**F44B9.5 Lipid droplet-regulating VLDL assembly factor AUP1 homolog, Caenorhabditis elegans**

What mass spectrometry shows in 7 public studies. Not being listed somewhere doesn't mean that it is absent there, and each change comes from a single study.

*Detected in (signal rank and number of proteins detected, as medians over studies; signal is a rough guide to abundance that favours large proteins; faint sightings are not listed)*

young adult; rank 2200 of 5400 (1 study)
whole organism; rank 2800 of 5300 (1 study)
L4 larva; rank 3000 of 6000 (1 study)
whole body; rank 3100 of 5800 (2 studies, 2800 to 3400)
whole animal; rank 3700 of 6000 (1 study)

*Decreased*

insoluble fraction of lysate from non-synchronized hsp-17 deletion Caenorhabditis elegans heated at 37 °C; added Sip1 vs no added chaperone: 3.6x (n=4)

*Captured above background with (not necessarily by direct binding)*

streptavidin pull-downs of biotinylated proteins from whole L4/young adult Caenorhabditis elegans MP3 strain; SUTU-7::TurboID pull-down vs SEC-61.B TurboID control: 2x (n=3)
streptavidin pull-downs of biotinylated proteins from whole L4/young adult Caenorhabditis elegans MP3 strain; SUTU-7::TurboID pull-down in maco-1 mutant vs SEC-61.B TurboID control: 3.2x (n=3)